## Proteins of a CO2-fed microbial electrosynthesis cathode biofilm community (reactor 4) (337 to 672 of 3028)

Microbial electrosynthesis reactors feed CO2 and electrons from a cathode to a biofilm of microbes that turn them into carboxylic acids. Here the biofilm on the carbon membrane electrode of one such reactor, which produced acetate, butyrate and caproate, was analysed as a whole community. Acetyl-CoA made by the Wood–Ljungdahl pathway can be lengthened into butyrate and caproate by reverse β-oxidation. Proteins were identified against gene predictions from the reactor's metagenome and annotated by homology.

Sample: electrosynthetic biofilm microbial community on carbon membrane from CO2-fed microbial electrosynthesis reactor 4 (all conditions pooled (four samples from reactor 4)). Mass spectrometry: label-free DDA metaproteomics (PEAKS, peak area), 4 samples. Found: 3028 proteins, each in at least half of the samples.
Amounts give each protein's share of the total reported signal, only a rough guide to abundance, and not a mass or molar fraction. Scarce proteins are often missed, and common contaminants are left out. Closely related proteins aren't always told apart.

337. DKPMEIEH_170405 ATP synthase subunit alpha	260 ppm
338. DKPMEIEH_86628 Glycogen synthase	260 ppm
339. DKPMEIEH_85464 Aminopeptidase C	260 ppm
340. DKPMEIEH_38732 Propanediol utilization protein PduA	260 ppm
341. DKPMEIEH_38644 L-lactate dehydrogenase	260 ppm
342. DKPMEIEH_38744 Succinate-semialdehyde dehydrogenase (acetylating)	260 ppm
343. DKPMEIEH_86207 hypothetical protein	260 ppm
344. DKPMEIEH_98561 hypothetical protein	260 ppm
345. DKPMEIEH_94177 Multifunctional 2-oxoglutarate metabolism enzyme	260 ppm, detected in 3 of 4
346. DKPMEIEH_38019 Butyryl-CoA:acetate CoA-transferase	250 ppm
347. DKPMEIEH_86223 Rubrerythrin-1	250 ppm
348. DKPMEIEH_96888 Hydroxypyruvate reductase	250 ppm
349. DKPMEIEH_94152 ATP synthase subunit beta	250 ppm
350. DKPMEIEH_126676 D-ornithine 4 5-aminomutase subunit beta	250 ppm
351. DKPMEIEH_87988 hypothetical protein	250 ppm
352. DKPMEIEH_86327 hypothetical protein	250 ppm
353. DKPMEIEH_36340 putative FAD-linked oxidoreductase	250 ppm, detected in 3 of 4
354. DKPMEIEH_170239 Elongation factor Tu	250 ppm
355. DKPMEIEH_86253 Acid shock protein	240 ppm
356. DKPMEIEH_86880 Carbon monoxide dehydrogenase 1	240 ppm
357. DKPMEIEH_87985 Ion-translocating oxidoreductase complex subunit C	240 ppm
358. DKPMEIEH_105335 hypothetical protein	240 ppm
359. DKPMEIEH_36565 Methyl-accepting chemotaxis protein McpA	240 ppm
360. DKPMEIEH_10392 18 kDa heat shock protein	240 ppm
361. DKPMEIEH_164667 Reverse rubrerythrin-1	240 ppm
362. DKPMEIEH_87444 Glucose-6-phosphate isomerase B	240 ppm
363. DKPMEIEH_141516 TonB-dependent receptor P3	240 ppm
364. DKPMEIEH_96878 hypothetical protein	240 ppm, detected in 3 of 4
365. DKPMEIEH_36900 hypothetical protein	230 ppm
366. DKPMEIEH_97373 Pyruvate carboxylase	230 ppm
367. DKPMEIEH_161523 Linocin-M18	230 ppm
368. DKPMEIEH_97106 hypothetical protein	230 ppm
369. DKPMEIEH_86649 hypothetical protein	230 ppm
370. DKPMEIEH_170752 L-carnitine dehydrogenase	230 ppm
371. DKPMEIEH_36156 putative xanthine dehydrogenase subunit A	230 ppm
372. DKPMEIEH_94408 2-oxoglutarate oxidoreductase subunit KorB	230 ppm
373. DKPMEIEH_105207 Outer membrane protein 40	230 ppm
374. DKPMEIEH_119081 Ketol-acid reductoisomerase (NADP(+))	230 ppm
375. DKPMEIEH_38780 2-iminobutanoate/2-iminopropanoate deaminase	220 ppm
376. DKPMEIEH_98345 hypothetical protein	220 ppm
377. DKPMEIEH_171455 hypothetical protein	220 ppm
378. DKPMEIEH_37011 4-hydroxy-tetrahydrodipicolinate reductase	220 ppm
379. DKPMEIEH_171315 Succinate dehydrogenase flavoprotein subunit	220 ppm
380. DKPMEIEH_128470 Oligopeptide-binding protein OppA	220 ppm
381. DKPMEIEH_118762 Catalase-peroxidase	220 ppm
382. DKPMEIEH_37971 DNA-directed RNA polymerase subunit alpha	220 ppm
383. DKPMEIEH_38564 hypothetical protein	220 ppm
384. DKPMEIEH_87024 hypothetical protein	220 ppm, detected in 3 of 4
385. DKPMEIEH_38712 Protein QmcA	220 ppm
386. DKPMEIEH_151227 3-hydroxybutyryl-CoA dehydrogenase	220 ppm
387. DKPMEIEH_86947 Trigger factor	220 ppm
388. DKPMEIEH_97745 hypothetical protein	220 ppm
389. DKPMEIEH_91402 Desulfoferrodoxin	220 ppm
390. DKPMEIEH_36934 hypothetical protein	210 ppm
391. DKPMEIEH_36374 Uroporphyrinogen decarboxylase	210 ppm
392. DKPMEIEH_39304 Acetate kinase	210 ppm
393. DKPMEIEH_87987 Ion-translocating oxidoreductase complex subunit C	210 ppm
394. DKPMEIEH_170778 Long-chain-aldehyde dehydrogenase	210 ppm, detected in 3 of 4
395. DKPMEIEH_38736 Propanediol dehydratase small subunit	210 ppm
396. DKPMEIEH_94656 Malate dehydrogenase	210 ppm
397. DKPMEIEH_35890 Uroporphyrinogen decarboxylase	210 ppm
398. DKPMEIEH_59857 hypothetical protein	210 ppm
399. DKPMEIEH_122829 hypothetical protein	210 ppm
400. DKPMEIEH_172436 EPTC-inducible aldehyde dehydrogenase	210 ppm
401. DKPMEIEH_86115 Maritimacin	210 ppm
402. DKPMEIEH_02629 Adenylylsulfate reductase subunit alpha	210 ppm
403. DKPMEIEH_87465 hypothetical protein	200 ppm
404. DKPMEIEH_37482 Protein translocase subunit SecA	200 ppm, detected in 3 of 4
405. DKPMEIEH_86323 Phosphate propanoyltransferase	200 ppm
406. DKPMEIEH_86737 Iron-sulfur cluster assembly scaffold protein IscU	200 ppm
407. DKPMEIEH_94891 60 kDa chaperonin 1	200 ppm
408. DKPMEIEH_49681 hypothetical protein	200 ppm
409. DKPMEIEH_170979 Superoxide dismutase	200 ppm
410. DKPMEIEH_75727 L-cystine-binding protein FliY	200 ppm
411. DKPMEIEH_170599 Fine tangled pili major subunit	200 ppm, detected in 3 of 4
412. DKPMEIEH_87328 Ribulokinase	200 ppm
413. DKPMEIEH_151929 TonB-dependent receptor P3	200 ppm
414. DKPMEIEH_101586 Membrane lipoprotein TmpC	200 ppm
415. DKPMEIEH_37897 Soluble hydrogenase 42 kDa subunit	200 ppm
416. DKPMEIEH_10799 Membrane lipoprotein TmpC	200 ppm
417. DKPMEIEH_98646 hypothetical protein	200 ppm
418. DKPMEIEH_98566 V-type sodium ATPase subunit B	190 ppm
419. DKPMEIEH_35953 Acetylornithine aminotransferase	190 ppm
420. DKPMEIEH_98008 PEP-dependent dihydroxyacetone kinase ADP-binding subunit DhaL	190 ppm
421. DKPMEIEH_52206 hypothetical protein	190 ppm
422. DKPMEIEH_96008 hypothetical protein	190 ppm
423. DKPMEIEH_06369 hypothetical protein	190 ppm
424. DKPMEIEH_98441 hypothetical protein	190 ppm, detected in 3 of 4
425. DKPMEIEH_38464 Aspartate aminotransferase	190 ppm, detected in 3 of 4
426. DKPMEIEH_57772 TonB-dependent receptor SusC	190 ppm, detected in 3 of 4
427. DKPMEIEH_96877 2-methoxy-6-polyprenyl-1 4-benzoquinol methylase mitochondrial	190 ppm
428. DKPMEIEH_39048 hypothetical protein	190 ppm
429. DKPMEIEH_171733 Succinate-semialdehyde dehydrogenase	190 ppm
430. DKPMEIEH_37864 6 7-dimethyl-8-ribityllumazine synthase	190 ppm
431. DKPMEIEH_98475 4-hydroxy-3-methylbut-2-enyl diphosphate reductase	190 ppm
432. DKPMEIEH_136932 NADP-specific glutamate dehydrogenase	190 ppm
433. DKPMEIEH_152638 Isocitrate lyase	190 ppm
434. DKPMEIEH_97357 hypothetical protein	190 ppm, detected in 3 of 4
435. DKPMEIEH_159851 hypothetical protein	190 ppm, detected in 3 of 4
436. DKPMEIEH_132462 hypothetical protein	190 ppm
437. DKPMEIEH_36460 O-acetylserine dependent cystathionine beta-synthase	190 ppm, detected in 3 of 4
438. DKPMEIEH_37585 Ferredoxin	180 ppm
439. DKPMEIEH_171709 Universal stress protein/MSMEI_3859	180 ppm
440. DKPMEIEH_87165 Fructose-bisphosphate aldolase	180 ppm
441. DKPMEIEH_16902 Dihydrolipoyl dehydrogenase	180 ppm
442. DKPMEIEH_36499 Oligopeptide-binding protein AppA	180 ppm, detected in 3 of 4
443. DKPMEIEH_33674 Phthiodiolone/phenolphthiodiolone dimycocerosates ketoreductase	180 ppm
444. DKPMEIEH_97173 hypothetical protein	180 ppm
445. DKPMEIEH_86688 Putative septation protein SpoVG	180 ppm
446. DKPMEIEH_170907 Aconitate hydratase A	180 ppm
447. DKPMEIEH_159622 Outer membrane protein 40	180 ppm
448. DKPMEIEH_126672 2 4-diaminopentanoate dehydrogenase	180 ppm
449. DKPMEIEH_08609 TonB-dependent receptor P3	180 ppm, detected in 3 of 4
450. DKPMEIEH_37695 UDP-N-acetylmuramate--L-alanine ligase	180 ppm, detected in 3 of 4
451. DKPMEIEH_38097 Triosephosphate isomerase	180 ppm
452. DKPMEIEH_84031 Ketol-acid reductoisomerase (NADP(+))	180 ppm, detected in 3 of 4
453. DKPMEIEH_86609 hypothetical protein	180 ppm, detected in 3 of 4
454. DKPMEIEH_174970 Peroxiredoxin	180 ppm
455. DKPMEIEH_171042 hypothetical protein	180 ppm
456. DKPMEIEH_171399 Fumarate hydratase class II	180 ppm
457. DKPMEIEH_39347 Polyribonucleotide nucleotidyltransferase	180 ppm
458. DKPMEIEH_138830 Outer membrane protein 40	170 ppm
459. DKPMEIEH_100875 Universal stress protein/MSMEI_3859	170 ppm
460. DKPMEIEH_36399 putative amino acid permease YhdG	170 ppm, detected in 3 of 4
461. DKPMEIEH_38096 Bifunctional PGK/TIM	170 ppm
462. DKPMEIEH_127163 Acetyl-CoA acetyltransferase	170 ppm
463. DKPMEIEH_109213 Cytochrome bd-I ubiquinol oxidase subunit 1	170 ppm
464. DKPMEIEH_98351 Na(+)-translocating ferredoxin:NAD(+) oxidoreductase complex subunit C	170 ppm
465. DKPMEIEH_94296 Glyceraldehyde-3-phosphate dehydrogenase	170 ppm
466. DKPMEIEH_97077 hypothetical protein	170 ppm
467. DKPMEIEH_172435 Isocitrate dehydrogenase	170 ppm
468. DKPMEIEH_94784 Enolase	170 ppm
469. DKPMEIEH_36981 4-hydroxymandelate oxidase	170 ppm
470. DKPMEIEH_95889 hypothetical protein	160 ppm, detected in 3 of 4
471. DKPMEIEH_37942 Elongation factor G	160 ppm
472. DKPMEIEH_98350 putative M18 family aminopeptidase 1	160 ppm
473. DKPMEIEH_79133 Outer membrane protein assembly factor BamA	160 ppm
474. DKPMEIEH_97414 Fructose-bisphosphate aldolase	160 ppm
475. DKPMEIEH_38480 N-acetylmuramoyl-L-alanine amidase LytC	160 ppm
476. DKPMEIEH_39042 Putative dipeptidase	160 ppm
477. DKPMEIEH_170151 Succinate-semialdehyde dehydrogenase	160 ppm, detected in 3 of 4
478. DKPMEIEH_99297 Histidinol-phosphate aminotransferase	160 ppm
479. DKPMEIEH_99323 Lysozyme M1	160 ppm
480. DKPMEIEH_87027 hypothetical protein	160 ppm, detected in 3 of 4
481. DKPMEIEH_141490 TonB-dependent receptor P26	160 ppm
482. DKPMEIEH_98197 Lactoylglutathione lyase	160 ppm
483. DKPMEIEH_86086 Imidazole glycerol phosphate synthase subunit HisF	160 ppm
484. DKPMEIEH_37681 DNA-binding protein HU	160 ppm
485. DKPMEIEH_86433 30S ribosomal protein S3	160 ppm
486. DKPMEIEH_154177 2-aminoadipate transaminase	160 ppm
487. DKPMEIEH_97753 PTS-dependent dihydroxyacetone kinase dihydroxyacetone-binding subunit DhaK	160 ppm
488. DKPMEIEH_141514 hypothetical protein	160 ppm
489. DKPMEIEH_38725 NAD(P)H-quinone oxidoreductase subunit I chloroplastic	160 ppm
490. DKPMEIEH_39329 Elongation factor Ts	160 ppm
491. DKPMEIEH_38832 Chaperone protein DnaK	160 ppm
492. DKPMEIEH_37995 2-oxoglutarate oxidoreductase subunit KorA	160 ppm
493. DKPMEIEH_16594 Superoxide dismutase	150 ppm
494. DKPMEIEH_36600 hypothetical protein	150 ppm
495. DKPMEIEH_171802 hypothetical protein	150 ppm
496. DKPMEIEH_124861 Peptidoglycan-associated lipoprotein	150 ppm
497. DKPMEIEH_86090 Histidinol-phosphate aminotransferase	150 ppm
498. DKPMEIEH_170341 10 kDa chaperonin	150 ppm, detected in 3 of 4
499. DKPMEIEH_86456 DNA-directed RNA polymerase subunit alpha	150 ppm
500. DKPMEIEH_135222 Carbon monoxide dehydrogenase/acetyl-CoA synthase subunit alpha	150 ppm
501. DKPMEIEH_97460 Phosphoenolpyruvate-protein phosphotransferase	150 ppm
502. DKPMEIEH_86654 Polyprenol monophosphomannose synthase	150 ppm, detected in 3 of 4
503. DKPMEIEH_97034 L-cystine-binding protein FliY	150 ppm
504. DKPMEIEH_36752 Cysteine desulfurase SufS	150 ppm, detected in 3 of 4
505. DKPMEIEH_171183 Alkyl hydroperoxide reductase C	150 ppm
506. DKPMEIEH_171620 2-methylcitrate synthase	150 ppm
507. DKPMEIEH_72078 Solute-binding protein	150 ppm
508. DKPMEIEH_38134 Aspartokinase	150 ppm
509. DKPMEIEH_98565 V-type ATP synthase alpha chain	150 ppm
510. DKPMEIEH_119174 hypothetical protein	150 ppm
511. DKPMEIEH_115491 N5-carboxyaminoimidazole ribonucleotide mutase	150 ppm, detected in 2 of 4
512. DKPMEIEH_86984 Elongation factor P	150 ppm
513. DKPMEIEH_35911 HTH-type transcriptional regulator MurR	150 ppm
514. DKPMEIEH_171453 Protein LemA	150 ppm, detected in 3 of 4
515. DKPMEIEH_171171 Malate synthase A	150 ppm
516. DKPMEIEH_36536 Ornithine carbamoyltransferase	150 ppm
517. DKPMEIEH_26263 Phosphate propanoyltransferase	150 ppm
518. DKPMEIEH_86093 ATP phosphoribosyltransferase regulatory subunit	140 ppm
519. DKPMEIEH_132379 Acid shock protein	140 ppm
520. DKPMEIEH_87456 hypothetical protein	140 ppm
521. DKPMEIEH_125877 hypothetical protein	140 ppm
522. DKPMEIEH_93248 Pyruvate:ferredoxin oxidoreductase	140 ppm
523. DKPMEIEH_36511 L-cystine-binding protein FliY	140 ppm
524. DKPMEIEH_87115 Propanediol utilization protein PduU	140 ppm, detected in 3 of 4
525. DKPMEIEH_02720 Demethylphylloquinone reductase NdbB	140 ppm
526. DKPMEIEH_39327 GTP-sensing transcriptional pleiotropic repressor CodY	140 ppm
527. DKPMEIEH_16905 hypothetical protein	140 ppm
528. DKPMEIEH_98771 V-type sodium ATPase subunit D	140 ppm
529. DKPMEIEH_150881 TonB-dependent receptor P26	140 ppm
530. DKPMEIEH_37936 50S ribosomal protein L7/L12	140 ppm
531. DKPMEIEH_86238 30S ribosomal protein S7	140 ppm, detected in 3 of 4
532. DKPMEIEH_171621 2-methylisocitrate lyase	140 ppm
533. DKPMEIEH_99189 hypothetical protein	140 ppm
534. DKPMEIEH_97216 Ornithine carbamoyltransferase catabolic	140 ppm, detected in 3 of 4
535. DKPMEIEH_108265 hypothetical protein	140 ppm
536. DKPMEIEH_86854 O-acetylserine sulfhydrylase	140 ppm
537. DKPMEIEH_87095 hypothetical protein	140 ppm, detected in 3 of 4
538. DKPMEIEH_139925 hypothetical protein	140 ppm
539. DKPMEIEH_93753 Polyribonucleotide nucleotidyltransferase	130 ppm
540. DKPMEIEH_37627 NAD-dependent protein deacetylase	130 ppm, detected in 3 of 4
541. DKPMEIEH_52588 hypothetical protein	130 ppm, detected in 3 of 4
542. DKPMEIEH_133553 hypothetical protein	130 ppm, detected in 3 of 4
543. DKPMEIEH_98998 Xylulose kinase	130 ppm
544. DKPMEIEH_97324 Triosephosphate isomerase	130 ppm
545. DKPMEIEH_36806 hypothetical protein	130 ppm, detected in 3 of 4
546. DKPMEIEH_39171 Stage 0 sporulation protein A	130 ppm
547. DKPMEIEH_107243 Elongation factor Tu	130 ppm
548. DKPMEIEH_71303 NAD-specific glutamate dehydrogenase	130 ppm
549. DKPMEIEH_94677 hypothetical protein	130 ppm, detected in 3 of 4
550. DKPMEIEH_79914 L-methionine gamma-lyase	130 ppm
551. DKPMEIEH_38465 Imidazolonepropionase	130 ppm, detected in 3 of 4
552. DKPMEIEH_138175 hypothetical protein	130 ppm
553. DKPMEIEH_36945 hypothetical protein	130 ppm, detected in 3 of 4
554. DKPMEIEH_98231 putative protein	130 ppm
555. DKPMEIEH_118727 hypothetical protein	130 ppm
556. DKPMEIEH_72151 Dihydrolipoyl dehydrogenase	130 ppm
557. DKPMEIEH_113112 Pyruvate:ferredoxin oxidoreductase	130 ppm
558. DKPMEIEH_170894 Dihydrolipoyl dehydrogenase	130 ppm, detected in 3 of 4
559. DKPMEIEH_86636 3-isopropylmalate dehydratase large subunit	130 ppm
560. DKPMEIEH_08064 ATP synthase subunit beta	130 ppm
561. DKPMEIEH_171588 60 kDa chaperonin 1	130 ppm
562. DKPMEIEH_94279 hypothetical protein	130 ppm
563. DKPMEIEH_162346 Membrane lipoprotein TmpC	130 ppm
564. DKPMEIEH_16907 Methenyltetrahydrofolate cyclohydrolase	120 ppm
565. DKPMEIEH_118446 Outer membrane protein 40	120 ppm, detected in 3 of 4
566. DKPMEIEH_53696 3-hydroxybutyryl-CoA dehydrogenase	120 ppm
567. DKPMEIEH_90138 Outer membrane protein A	120 ppm, detected in 3 of 4
568. DKPMEIEH_86008 Branched-chain-amino-acid aminotransferase 2	120 ppm
569. DKPMEIEH_86284 putative protein	120 ppm
570. DKPMEIEH_86548 hypothetical protein	120 ppm
571. DKPMEIEH_13074 putative malate:quinone oxidoreductase	120 ppm, detected in 3 of 4
572. DKPMEIEH_168773 NAD-specific glutamate dehydrogenase	120 ppm
573. DKPMEIEH_38791 hypothetical protein	120 ppm, detected in 3 of 4
574. DKPMEIEH_97462 hypothetical protein	120 ppm
575. DKPMEIEH_37848 putative amino-acid-binding protein YxeM	120 ppm
576. DKPMEIEH_170867 Acyl carrier protein	120 ppm
577. DKPMEIEH_133026 Quinol oxidase subunit 2	120 ppm
578. DKPMEIEH_26468 Fructose-bisphosphate aldolase	120 ppm
579. DKPMEIEH_87979 Bacterial non-heme ferritin	120 ppm
580. DKPMEIEH_82136 hypothetical protein	120 ppm, detected in 3 of 4
581. DKPMEIEH_126674 2-amino-4-ketopentanoate thiolase beta subunit	120 ppm, detected in 3 of 4
582. DKPMEIEH_35955 Arginine biosynthesis bifunctional protein ArgJ	120 ppm, detected in 3 of 4
583. DKPMEIEH_36832 Corrinoid adenosyltransferase	120 ppm
584. DKPMEIEH_39247 Cell division protein FtsZ	120 ppm
585. DKPMEIEH_174946 ATP synthase subunit c	120 ppm, detected in 3 of 4
586. DKPMEIEH_38999 Flagellin	120 ppm
587. DKPMEIEH_39368 Glyceraldehyde-3-phosphate dehydrogenase	110 ppm, detected in 3 of 4
588. DKPMEIEH_86715 Acetate CoA-transferase YdiF	110 ppm
589. DKPMEIEH_92339 hypothetical protein	110 ppm, detected in 3 of 4
590. DKPMEIEH_114301 hypothetical protein	110 ppm
591. DKPMEIEH_97063 hypothetical protein	110 ppm
592. DKPMEIEH_96879 hypothetical protein	110 ppm
593. DKPMEIEH_166385 hypothetical protein	110 ppm, detected in 2 of 4
594. DKPMEIEH_98087 Acetate kinase	110 ppm
595. DKPMEIEH_10900 Bile acid-CoA transferase	110 ppm, detected in 3 of 4
596. DKPMEIEH_95238 Phosphoenolpyruvate carboxykinase	110 ppm, detected in 3 of 4
597. DKPMEIEH_38963 Glycerol uptake facilitator protein	110 ppm
598. DKPMEIEH_36541 putative protein YisK	110 ppm
599. DKPMEIEH_95920 Succinyl-CoA:acetate CoA-transferase	110 ppm, detected in 3 of 4
600. DKPMEIEH_96201 Glutamine synthetase	110 ppm
601. DKPMEIEH_171178 Phosphoenolpyruvate synthase	110 ppm, detected in 3 of 4
602. DKPMEIEH_99292 L-cystine transport system permease protein YecS	110 ppm
603. DKPMEIEH_98656 Polyribonucleotide nucleotidyltransferase	110 ppm, detected in 3 of 4
604. DKPMEIEH_51969 putative FAD-linked oxidoreductase	110 ppm
605. DKPMEIEH_97303 Ferredoxin--NADP reductase	110 ppm
606. DKPMEIEH_36393 (R)-phenyllactyl-CoA dehydratase beta subunit	110 ppm, detected in 3 of 4
607. DKPMEIEH_138988 Nickel-binding periplasmic protein	110 ppm
608. DKPMEIEH_97869 Bifunctional purine biosynthesis protein PurH	110 ppm
609. DKPMEIEH_98667 hypothetical protein	110 ppm, detected in 3 of 4
610. DKPMEIEH_36128 Nicotinate phosphoribosyltransferase pncB2	110 ppm
611. DKPMEIEH_22005 Outer membrane protein 40	110 ppm
612. DKPMEIEH_72149 Bifunctional protein FolD protein	110 ppm, detected in 2 of 4
613. DKPMEIEH_86463 30S ribosomal protein S9	110 ppm
614. DKPMEIEH_37768 Adenylosuccinate synthetase	110 ppm, detected in 3 of 4
615. DKPMEIEH_39150 Elongation factor P	110 ppm
616. DKPMEIEH_137102 TonB-dependent receptor P26	110 ppm
617. DKPMEIEH_118651 Cytochrome bc1 complex Rieske iron-sulfur subunit	110 ppm
618. DKPMEIEH_118629 Aconitate hydratase A	110 ppm
619. DKPMEIEH_171316 Succinate dehydrogenase iron-sulfur subunit	110 ppm, detected in 3 of 4
620. DKPMEIEH_134379 Propanediol utilization protein PduB	100 ppm
621. DKPMEIEH_13619 hypothetical protein	100 ppm, detected in 3 of 4
622. DKPMEIEH_57730 ATP synthase subunit alpha	100 ppm, detected in 3 of 4
623. DKPMEIEH_82690 Acetyl-CoA acetyltransferase	100 ppm
624. DKPMEIEH_38895 Bifunctional purine biosynthesis protein PurH	100 ppm, detected in 3 of 4
625. DKPMEIEH_02383 Ion-translocating oxidoreductase complex subunit B	100 ppm, detected in 3 of 4
626. DKPMEIEH_170488 4-aminobutyrate aminotransferase	100 ppm, detected in 3 of 4
627. DKPMEIEH_38352 hypothetical protein	100 ppm
628. DKPMEIEH_38156 Putative NAD(P)H nitroreductase YfkO	100 ppm
629. DKPMEIEH_87272 2 3 4 5-tetrahydropyridine-2 6-dicarboxylate N-acetyltransferase	100 ppm
630. DKPMEIEH_86667 putative aminopeptidase	100 ppm, detected in 3 of 4
631. DKPMEIEH_95513 K(+)-insensitive pyrophosphate-energized proton pump	100 ppm, detected in 3 of 4
632. DKPMEIEH_90673 2-oxoglutarate oxidoreductase subunit KorA	100 ppm
633. DKPMEIEH_86439 50S ribosomal protein L5	100 ppm
634. DKPMEIEH_37143 hypothetical protein	100 ppm
635. DKPMEIEH_42450 Outer membrane protein 40	100 ppm
636. DKPMEIEH_86897 50S ribosomal protein L1	100 ppm
637. DKPMEIEH_95151 Pyruvate-flavodoxin oxidoreductase	100 ppm, detected in 2 of 4
638. DKPMEIEH_106442 Phosphoenolpyruvate carboxykinase (ATP)	100 ppm
639. DKPMEIEH_81447 hypothetical protein	100 ppm, detected in 3 of 4
640. DKPMEIEH_138934 putative formate transporter 1	100 ppm
641. DKPMEIEH_14323 Glyceraldehyde-3-phosphate dehydrogenase A	100 ppm
642. DKPMEIEH_25448 Cold shock protein CspA	100 ppm, detected in 3 of 4
643. DKPMEIEH_174951 ATP synthase subunit beta	100 ppm
644. DKPMEIEH_36991 Phenylalanine--tRNA ligase beta subunit	100 ppm, detected in 3 of 4
645. DKPMEIEH_175011 putative 3-hydroxybutyryl-CoA dehydrogenase	100 ppm
646. DKPMEIEH_161522 hypothetical protein	100 ppm, detected in 3 of 4
647. DKPMEIEH_36263 Aldehyde-alcohol dehydrogenase	99 ppm, detected in 3 of 4
648. DKPMEIEH_176489 Major outer membrane protein	99 ppm, detected in 3 of 4
649. DKPMEIEH_98372 putative protein	99 ppm
650. DKPMEIEH_97379 Phosphoserine aminotransferase	98 ppm
651. DKPMEIEH_86661 Glutamine-binding periplasmic protein	98 ppm
652. DKPMEIEH_170893 Dihydrolipoyllysine-residue acetyltransferase component of pyruvate dehydrogenase complex	98 ppm, detected in 3 of 4
653. DKPMEIEH_74928 Hydrogenase-1 large chain	98 ppm
654. DKPMEIEH_151228 Short-chain-enoyl-CoA hydratase	98 ppm
655. DKPMEIEH_85748 Thioredoxin C-1	97 ppm
656. DKPMEIEH_37962 30S ribosomal protein S5	97 ppm
657. DKPMEIEH_86428 50S ribosomal protein L4	97 ppm
658. DKPMEIEH_98797 50S ribosomal protein L20	96 ppm
659. DKPMEIEH_171624 Acetyl-coenzyme A synthetase	96 ppm
660. DKPMEIEH_97217 Phosphomannomutase/phosphoglucomutase	96 ppm
661. DKPMEIEH_87319 Glycerate dehydrogenase	96 ppm
662. DKPMEIEH_119049 Iron uptake system component EfeO	96 ppm
663. DKPMEIEH_37937 DNA-directed RNA polymerase subunit beta	96 ppm
664. DKPMEIEH_36050 hypothetical protein	95 ppm
665. DKPMEIEH_37376 Pyruvate kinase	95 ppm, detected in 3 of 4
666. DKPMEIEH_170805 NADP-specific glutamate dehydrogenase	95 ppm
667. DKPMEIEH_162367 Putative pyridoxal phosphate-dependent acyltransferase	95 ppm
668. DKPMEIEH_171771 Peptidyl-prolyl cis-trans isomerase B	94 ppm, detected in 3 of 4
669. DKPMEIEH_37594 Methionine--tRNA ligase	94 ppm
670. DKPMEIEH_171040 hypothetical protein	94 ppm, detected in 3 of 4
671. DKPMEIEH_98055 hypothetical protein	94 ppm
672. DKPMEIEH_150882 hypothetical protein	94 ppm, detected in 3 of 4